# GSTU9 (Glutathione S-transferase U9), Arabidopsis thaliana

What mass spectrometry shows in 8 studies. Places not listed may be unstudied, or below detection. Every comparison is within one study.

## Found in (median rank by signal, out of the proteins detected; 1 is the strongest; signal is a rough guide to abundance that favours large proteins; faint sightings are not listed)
- seed  no. 2000 of 7800 (1 study)
- root  no. 2400 of 6100 (4 studies, 1100 to 3500)

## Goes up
- leaves of mature rosette of Arabidopsis thaliana; ciaf1-1 mutant vs wild type Col-0: 2.4-fold (n=2)
- Arabidopsis thaliana Col-0 plants; nitrogen starvation vs control with nitrogen: 3.9-fold (n=4)
- Arabidopsis thaliana plants; carbon starvation vs control with carbon, in atg5 knockout: 2.1-fold (n=4)
- Arabidopsis thaliana plants; nitrogen starvation vs control with nitrogen, in atg5 knockout: 14-fold (n=4)
- Arabidopsis thaliana plants; nitrogen starvation vs control with nitrogen, in atg7 knockout: 6.6-fold (n=4)
- Arabidopsis thaliana plants; nitrogen starvation vs control with nitrogen, in atg8 nine-gene mutant: 3.8-fold (n=4)

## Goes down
- seeds of Arabidopsis thaliana accession Col-0; imbibed (48 h) vs freshly harvested seeds, polysomal fraction: 7.2-fold (n=3)